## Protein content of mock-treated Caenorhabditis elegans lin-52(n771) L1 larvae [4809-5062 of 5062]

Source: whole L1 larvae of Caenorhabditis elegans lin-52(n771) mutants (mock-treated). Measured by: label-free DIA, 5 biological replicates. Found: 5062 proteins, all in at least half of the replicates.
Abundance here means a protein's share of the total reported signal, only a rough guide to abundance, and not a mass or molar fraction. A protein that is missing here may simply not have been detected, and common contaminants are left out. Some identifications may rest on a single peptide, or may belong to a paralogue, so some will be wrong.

Dauer Up-Regulated (CELE_Y39H10A.1): 1.7 ppm; RAB family (CELE_K02E10.1): 1.7 ppm; C-type LECtin (clec-264): 1.7 ppm; UDP-GlucuronosylTransferase (ugt-8): 1.7 ppm; SOCS box domain-containing protein (CELE_W02H5.2): 1.7 ppm; Uncharacterized WD repeat-containing protein F47D12.9 (F47D12.9): 1.7 ppm; Rho GTPase Activating protein (rga-4): 1.7 ppm; SUPpressor of Rpm-1 (supr-1): 1.7 ppm; Activin_recp domain-containing protein (CELE_F35C12.3): 1.7 ppm; TuBulin folding Cofactor E homolog (tbce-1): 1.6 ppm; WDR59/RTC1-like RING zinc finger domain-containing protein (CELE_Y32H12A.8): 1.6 ppm; Ligand-Gated ion Channel (lgc-45): 1.6 ppm; Pry-1 Interacting and CABIN1 Domain containing (CELE_F56E10.1): 1.6 ppm; Major facilitator superfamily (MFS) profile domain-containing protein (C01B4.8): 1.6 ppm; Casc1_N domain-containing protein (CELE_M01G5.1): 1.6 ppm; Sm domain-containing protein (CELE_K07A1.15): 1.6 ppm; Sugar transporter SWEET (swt-7): 1.6 ppm; Protein containing ALS2cr12 (ALS2CR12) domain (pals-22): 1.6 ppm; RAB family (rab-19): 1.6 ppm; Secreted protein (CELE_K07D4.9): 1.6 ppm; Nuclear receptor domain-containing protein (CELE_T05B9.1): 1.6 ppm; CUB_2 domain-containing protein (CELE_Y47H9C.1): 1.5 ppm; Intrinsically Disordered Protein, class C (CELE_F41E6.11): 1.5 ppm; MARVEL domain-containing protein (CELE_ZK1290.13): 1.5 ppm; Muscle EXcess (mex-3): 1.5 ppm; Protein FRA10AC1 homolog (C08H9.16): 1.5 ppm.
Ribonuclease H (CELE_Y6D1A.1): 1.5 ppm; Venom protein (CELE_T05C12.15): 1.5 ppm; Lipase_GDSL domain-containing protein (CELE_R07B7.8): 1.5 ppm; Uncharacterized protein (CELE_F52D2.7): 1.5 ppm; JmjC domain-containing protein (CELE_R04E5.8): 1.5 ppm; Uncharacterized ATP-dependent helicase C05C10.2 (C05C10.2): 1.5 ppm; HEXosaminidase (hex-4): 1.4 ppm; C2H2-type domain-containing protein (CELE_T22C8.3): 1.4 ppm; Uncharacterized protein (C15F1.2): 1.4 ppm; MADF domain-containing protein (CELE_F36D1.9): 1.4 ppm; Protein quiver (CELE_K01A12.4): 1.4 ppm; RING-type domain-containing protein (CELE_T24D1.2): 1.4 ppm; MADF domain transcription factor (madf-1): 1.4 ppm; F-box A protein (fbxa-67): 1.4 ppm; Uncharacterized protein (CELE_Y40B1A.2): 1.4 ppm; FAM69 protein-kinase domain-containing protein (C53D5.1): 1.4 ppm; Mob1/phocein (CELE_F38H4.10): 1.4 ppm; FLYWCH-type zinc finger-containing protein peb-1 (peb-1): 1.4 ppm; SPK domain-containing protein (CELE_F28H6.4): 1.3 ppm; TIL domain-containing protein (CELE_F53C11.9): 1.3 ppm; Uncharacterized protein (CELE_K08C7.4): 1.3 ppm; Carboxylic ester hydrolase (CELE_F56C11.6): 1.3 ppm; Secreted protein (CELE_T02E1.8): 1.3 ppm; Cement protein (CELE_K01D12.8): 1.3 ppm; Serine/threonine-protein kinase ATR (atl-1): 1.3 ppm; Protein qui-1 (qui-1): 1.3 ppm.
Tumor protein p53-inducible protein 11 (CELE_Y9C12A.1): 1.3 ppm; Beta-catenin homolog sys-1 (sys-1): 1.3 ppm; C-type LECtin (clec-218): 1.2 ppm; DNA repair and recombination protein RAD54-like (rad-54): 1.2 ppm; Putative diacylglycerol kinase K06A1.6 (dgk-5): 1.2 ppm; Inducible FAScin Domain containing (CELE_F09C6.1): 1.2 ppm; MADF domain transcription factor (madf-4): 1.2 ppm; F-box A protein (fbxa-167): 1.2 ppm; Multidrug resistance-associated protein lethal(2)03659 (mrp-6): 1.2 ppm; SPSB (SPry and Socs Box) family (spsb-1): 1.2 ppm; Otopetrin-2 (CELE_F55G1.15): 1.2 ppm; Uncharacterized protein (CELE_ZK1248.13): 1.2 ppm; Tubulin-specific chaperone cofactor E-like protein (coel-1): 1.2 ppm; Cation efflux protein cytoplasmic domain-containing protein (CELE_K07G5.5): 1.2 ppm; GLoBin related (glb-3): 1.1 ppm; Protein-tyrosine-phosphatase (CELE_Y80D3A.8): 1.1 ppm; CUB domain-containing protein (CELE_K08D8.4): 1.1 ppm; F-box A protein (fbxa-99): 1.1 ppm; Probable cation-transporting ATPase catp-6 (catp-6): 1.1 ppm; Cytochrome b5 heme-binding domain-containing protein (CELE_F58B4.2): 1.1 ppm; RhOMboid (Drosophila) related (rom-4): 1.1 ppm; Dynein regulatory complex protein 10 (CELE_F02H6.3): 1.1 ppm; O-ACyltransferase homolog (oac-32): 1.1 ppm; Vitelline membrane outer layer protein 1 (CELE_Y40B10B.1): 1.1 ppm; UDP-glucuronosyltransferase (ugt-4): 1.1 ppm; 3CxxC-type domain-containing protein (CELE_Y43E12A.2): 1 ppm.
Regulator of Cold-induced Diapause (CELE_T24E12.5): 1 ppm; COMM domain-containing protein (CELE_F59D12.5): 1 ppm; 45 kDa calcium-binding protein (C56C10.9): 1 ppm; GLoBin related (glb-34): 0.99 ppm; GPI transamidase component GAB1 (CELE_T22C1.3): 0.99 ppm; RUN Domain containing protein (rund-1): 0.96 ppm; PH domain-containing protein (C26B9.1): 0.95 ppm; sphinganine-1-phosphate aldolase (tag-38): 0.93 ppm; RNase NYN domain-containing protein (rde-8): 0.93 ppm; Exonuclease domain-containing protein (CELE_R02D3.8): 0.92 ppm; C-type LECtin (clec-7): 0.92 ppm; Glutathione S-Transferase (gst-33): 0.91 ppm; Fatty-acid and retinol-binding protein 1 (C07G3.10): 0.9 ppm; Protein containing ALS2cr12 (ALS2CR12) domain (pals-25): 0.9 ppm; GATOR complex protein NPRL3 (nprl-3): 0.89 ppm; GTP cyclohydrolase I Feedback Regulatory Protein homolog (gfrp-1): 0.88 ppm; UDP-GlucuronosylTransferase (ugt-1): 0.87 ppm; Uncharacterized protein (CELE_W03F9.11): 0.87 ppm; RNA interference promoting factor RDE-1 (rde-1): 0.87 ppm; Alpha_adaptinC2 domain-containing protein (C33F10.4): 0.85 ppm; GLoBin related (glb-20): 0.85 ppm; AnNEXin family (nex-4): 0.84 ppm; T20D4.11-like domain-containing protein (CELE_D1086.2): 0.84 ppm; Dynein regulatory complex subunit 4 (CELE_Y18D10A.11): 0.84 ppm; FIP-RBD domain-containing protein (CELE_Y39F10B.1): 0.82 ppm; UBR-type domain-containing protein (BE0003N10.3): 0.81 ppm.
Pecanex-like protein (B0511.12): 0.8 ppm; Neuropeptide-Like Protein (nlp-56): 0.79 ppm; Ubiquitin carboxyl-terminal hydrolase (usp-33): 0.79 ppm; Fucose pyrophosphorylase domain-containing protein (CELE_K03H1.13): 0.79 ppm; SXP/RAL-2 family protein Ani s 5-like cation-binding domain-containing protein (CELE_Y67A10A.10): 0.79 ppm; LIn-8 Domain containing (CELE_K08A2.1): 0.79 ppm; Uncharacterized protein (CELE_F35C11.6): 0.79 ppm; Fasting Induced Lipase (fil-1): 0.79 ppm; Nuclear receptor domain-containing protein (CELE_K09F6.13): 0.79 ppm; Cytochrome P450 (CELE_R10F2.5): 0.79 ppm; SXP/RAL-2 family protein Ani s 5-like cation-binding domain-containing protein (CELE_ZK970.7): 0.79 ppm; F-box A protein (fbxa-37): 0.79 ppm; FYVE, RhoGEF and PH domain-containing protein tag-77 (tag-77): 0.79 ppm; Zinc finger putative Transcription Factor family (ztf-8): 0.79 ppm; F-box associated domain-containing protein (CELE_F53A2.9): 0.79 ppm; Neuropeptide-Like Protein (nlp-53): 0.79 ppm; Neuropeptide-Like Protein (CELE_Y64H9A.2): 0.79 ppm; IBR domain-containing protein (CELE_Y58A7A.3): 0.79 ppm; Cub (CUB) Like Domain containing protein (cld-9): 0.79 ppm; Cocaine- and amphetamine-regulated transcript protein (C50F4.9): 0.79 ppm; G-patch domain-containing protein (CELE_K07B1.7): 0.79 ppm; TRansport Protein Particle (trpp-10): 0.78 ppm; ASpartyl Protease (asp-12): 0.78 ppm; Maelstrom domain-containing protein (CELE_K10D6.4): 0.78 ppm; FYVE, RhoGEF and PH domain-containing protein 6 (CELE_F52D10.6): 0.77 ppm; RING-type domain-containing protein (CELE_F43G6.8): 0.77 ppm.
Uncharacterized protein (CELE_F13C5.1): 0.77 ppm; RING finger and SPRY domain-containing protein 1 (CELE_F16A11.1): 0.77 ppm; Annexin A7 (C16B8.3): 0.77 ppm; CX domain-containing protein (CELE_Y60C6A.1): 0.77 ppm; DUF19 domain-containing protein (CELE_T02B11.4): 0.77 ppm; SPK domain-containing protein (CD4.8): 0.77 ppm; FIP (Fungus-Induced Protein) Related (fipr-22): 0.77 ppm; Uncharacterized protein (C50E3.12): 0.77 ppm; Infection Response protein (irg-5): 0.77 ppm; Uncharacterized protein (CELE_Y58A7A.4): 0.77 ppm; Excretory canal abnormal exc-13 (exc-13): 0.77 ppm; Protein irg-2 (irg-2): 0.77 ppm; RING-type domain-containing protein (C56A3.4): 0.77 ppm; Neuropeptide-Like Protein (C35B1.7): 0.77 ppm; TransThyretin-Related family domain (CELE_K04F1.9): 0.77 ppm; Ubiquitinyl hydrolase 1 (CELE_F13A7.11): 0.77 ppm; O-ACyltransferase homolog (oac-20): 0.77 ppm; Uncharacterized protein (CELE_Y58A7A.5): 0.77 ppm; Uncharacterized protein (CELE_F09C6.3): 0.77 ppm; Tr-type G domain-containing protein (CELE_T04H1.2): 0.77 ppm; DUF4130 domain-containing protein (CELE_K09D9.1): 0.77 ppm; F-box A protein (fbxa-79): 0.77 ppm; ShKT domain-containing protein (CELE_F49F1.7): 0.77 ppm; BZIP domain-containing protein (CELE_Y17G7B.20): 0.77 ppm; Protein zer-1 homolog (gadr-6): 0.77 ppm; CUB_2 domain-containing protein (C49C3.9): 0.77 ppm.
LIPaSe related (lips-11): 0.77 ppm; NADH dehydrogenase [ubiquinone] 1 alpha subcomplex subunit 1 (B0205.13): 0.77 ppm; FMRF-Like Peptide (CELE_Y42A5A.3): 0.77 ppm; SCP domain-containing protein (CELE_Y69A2AR.22): 0.77 ppm; Sorting NeXin (snx-27): 0.77 ppm; RBR-type E3 ubiquitin transferase (CELE_F56D2.5): 0.77 ppm; Uncharacterized protein (CELE_T05A7.1): 0.77 ppm; Amidinotransferase (CELE_T22B7.3): 0.77 ppm; Sushi domain-containing protein (CELE_F36H2.3): 0.77 ppm; F-box domain-containing protein (C10C5.2): 0.77 ppm; Late embryogenesis abundant protein D-29-like (CELE_F59A7.2): 0.77 ppm; DUF148 domain-containing protein (CELE_F14D7.10): 0.77 ppm; F-box A protein (fbxa-80): 0.77 ppm; AF4/FMR2 C-terminal homology domain-containing protein (CELE_Y55B1BR.2): 0.77 ppm; ascorbate ferrireductase (transmembrane) (CELE_M03A1.8): 0.77 ppm; WW domain-containing protein (CELE_F08G2.5): 0.77 ppm; Secreted RxLR effector peptide protein (C38C3.10): 0.77 ppm; DUF148 domain-containing protein (C55A1.6): 0.77 ppm; Phospholipase A(2) (CELE_Y69A2AL.2): 0.77 ppm; F-box C protein (fbxc-54): 0.77 ppm; INSulin related (C27B7.9): 0.77 ppm; F-box A protein (fbxa-44): 0.77 ppm; BESS domain-containing protein (C30H6.12): 0.77 ppm; SXP/RAL-2 family protein Ani s 5-like cation-binding domain-containing protein (CELE_F13E9.14): 0.77 ppm; Helicase sen1 (CELE_Y111B2A.3): 0.77 ppm; FIP (Fungus-Induced Protein) Related (C37A5.5): 0.77 ppm.
RING-type domain-containing protein (C01G6.4): 0.77 ppm; NADAR domain-containing protein (CELE_T24A6.7): 0.77 ppm; F-box A protein (fbxa-30): 0.77 ppm; Glycosyltransferase family 92 protein (C49G7.10): 0.77 ppm; TransThyretin-Related family domain (ttr-29): 0.77 ppm; F-box A protein (fbxa-105): 0.77 ppm; Phage protein (C25F9.16): 0.77 ppm; Transposase (CELE_F19B10.13): 0.77 ppm; HUN domain-containing protein (CELE_K03B4.2): 0.77 ppm; C-type LECtin (clec-187): 0.77 ppm; SNF2 N-terminal domain-containing protein (CELE_Y43F8B.14): 0.77 ppm; Beta'-coat protein (CELE_Y41C4A.32): 0.77 ppm; GLoBin related (glb-7): 0.77 ppm; Zinc finger transcription factor pqm-1 (pqm-1): 0.77 ppm; RING-type domain-containing protein (CELE_T05A12.4): 0.77 ppm; Tenascin (CELE_F46F11.7): 0.77 ppm; TYRosinase (tyr-6): 0.76 ppm; UPAR/Ly6 domain-containing protein (C15H9.11): 0.76 ppm; CUB domain-containing protein (CELE_W02G9.4): 0.76 ppm; HAT C-terminal dimerisation domain-containing protein (C09E7.4): 0.76 ppm; MFS domain-containing protein (C01B4.7): 0.76 ppm; Mediator of RNA polymerase II transcription subunit 7 (CELE_M01H9.4): 0.76 ppm; BED-type domain-containing protein (CELE_F41B5.1): 0.76 ppm; Secreted protein (CELE_T26C5.4): 0.76 ppm; Col_cuticle_N domain-containing protein (CELE_T22D1.17): 0.74 ppm; Uncharacterized protein (C50H2.13): 0.73 ppm.
KELch-repeat containing protein (kel-3): 0.73 ppm; Protein containing ALS2cr12 (ALS2CR12) domain (pals-14): 0.73 ppm; FIP (Fungus-Induced Protein) Related (fipr-1): 0.73 ppm; TIL domain-containing protein (C25E10.10): 0.73 ppm; GCL (Drosophila Germ Cell-Less) homolog (gcl-1): 0.72 ppm; ANK_REP_REGION domain-containing protein (CELE_T28D6.4): 0.7 ppm; SAC3/GANP/THP3 conserved domain-containing protein (tag-115): 0.69 ppm; ACyLtransferase-like (acl-4): 0.68 ppm; F-box A protein (fbxa-76): 0.68 ppm; RING-type domain-containing protein (CELE_ZK1240.1): 0.68 ppm; FIP (Fungus-Induced Protein) Related (fipr-2): 0.68 ppm; Serpentine Receptor, class W (srw-86): 0.66 ppm; CBP/p300 homolog (cbp-2): 0.64 ppm; RING-type domain-containing protein (C32D5.11): 0.63 ppm; Ovule protein (CELE_ZC395.5): 0.63 ppm; F-box A protein (fbxa-29): 0.61 ppm; Dynein axonemal light chain 1 (CELE_R02F11.4): 0.6 ppm; Transmembrane channel-like protein 2 (tmc-2): 0.59 ppm; Sorting NeXin (snx-14): 0.58 ppm; Major facilitator superfamily (MFS) profile domain-containing protein (CELE_K05F1.6): 0.58 ppm; TIGR04139 family peptide modification target (CELE_F11E6.4): 0.57 ppm; Thyroglobulin type-1 domain-containing protein (CELE_T04F3.2): 0.57 ppm; HTH OST-type domain-containing protein (C38D4.4): 0.56 ppm; Major facilitator superfamily (MFS) profile domain-containing protein (CELE_Y39E4B.5): 0.55 ppm; FANCI (Fanconi anemia complex component I) homolog (fnci-1): 0.54 ppm; NET domain-containing protein (CELE_K09E9.4): 0.53 ppm.
TBC Kinase homolog (tbck-1): 0.51 ppm; GLoBin related (glb-28): 0.5 ppm; Uncharacterized protein (C24A1.3): 0.47 ppm; Uncharacterized protein (CELE_M01E5.4): 0.44 ppm; DUF19 domain-containing protein (CELE_F53A2.1): 0.43 ppm; S phase cyclin A-associated protein in the endoplasmic reticulum N-terminal domain-containing protein (CELE_Y6B3B.4): 0.43 ppm; ARRestin Domain protein (arrd-26): 0.42 ppm; Sli-1 protein (sli-1): 0.41 ppm; Receptor expression-enhancing protein (CELE_Y110A2AR.1): 0.4 ppm; GLoBin related (glb-2): 0.39 ppm; DUF38 domain-containing protein (CELE_R10E8.1): 0.39 ppm; Nuclear Hormone Receptor family (nhr-129): 0.36 ppm; TRK (Vertebrate neurotrophin receptor tyrosine kinase) homolog (trk-1): 0.36 ppm; Uncharacterized protein (tag-342): 0.36 ppm; HOG only (Hedgehog Hog domain alone) (hog-1): 0.34 ppm; BTB domain-containing protein (CELE_T23B12.6): 0.3 ppm; Lipid-binding serum glycoprotein C-terminal domain-containing protein (CELE_F54H5.14): 0.25 ppm; Potassium voltage-gated channel protein eag (egl-2): 0.24 ppm; Nuclear hormone receptor family member nhr-209 (nhr-209): 0.22 ppm; Nuclear Hormone Receptor family (nhr-246): 0.11 ppm.